## Arabidopsis thaliana TRAPPC13 – At2g47960/T9J23.10

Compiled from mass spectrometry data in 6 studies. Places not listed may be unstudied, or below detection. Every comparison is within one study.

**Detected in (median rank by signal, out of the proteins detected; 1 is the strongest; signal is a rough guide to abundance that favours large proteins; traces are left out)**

* seed	#2300 of 7800 (1 study)
* seedling	#2200 of 5800 (3 studies, 2100 to 2400)
* root	#2400 of 4800 (1 study)
* shoot	#2200 of 3700 (1 study)
* whole plant	#5700 of 10000 (1 study)